Title: Rattus norvegicus Thbs2 (Thrombospondin 2)

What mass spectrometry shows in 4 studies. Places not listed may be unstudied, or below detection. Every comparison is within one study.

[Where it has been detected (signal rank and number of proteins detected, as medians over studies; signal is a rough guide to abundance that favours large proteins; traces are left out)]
• bone marrow mesenchymal stromal cells — #1300 of 7300 (1 study)
• periodontal ligament — #390 of 600 (1 study)

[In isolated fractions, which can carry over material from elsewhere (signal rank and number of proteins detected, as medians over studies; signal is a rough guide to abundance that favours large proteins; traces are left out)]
• L6 myoblasts, membranes — #940 of 6200 (1 study)

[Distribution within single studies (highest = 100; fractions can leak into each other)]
• microvascular fragment spheroids 100, tumor cell spheroids 22, angiotumoroids 4

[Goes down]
• angiotumoroids of primary rat breast tumor cells co-cultured with adipose-derived microvascular fragments in low-attachment culture vs spheroids of primary rat breast tumor cells grown in low-attachment culture; angiotumoroid (tumor cells plus microvascular fragments) vs tumor cell spheroid: 5.1x (n=4)
• angiotumoroids of primary rat breast tumor cells co-cultured with adipose-derived microvascular fragments in low-attachment culture vs spheroids of rat adipose-derived microvascular fragments grown in low-attachment culture; angiotumoroid (tumor cells plus microvascular fragments) vs microvascular fragment spheroid: 19x (n=4)
• membrane-enriched fraction of rat L6 myoblast cell line differentiated into myotubes; 1 day of differentiation vs undifferentiated myoblasts: 2x (n=3)
• membrane-enriched fraction of rat L6 myoblast cell line differentiated into myotubes; 3 days of differentiation vs undifferentiated myoblasts: 2.7x (n=3)
• membrane-enriched fraction of rat L6 myoblast cell line differentiated into myotubes; 7-day myotubes vs undifferentiated myoblasts: 3.3x (n=3)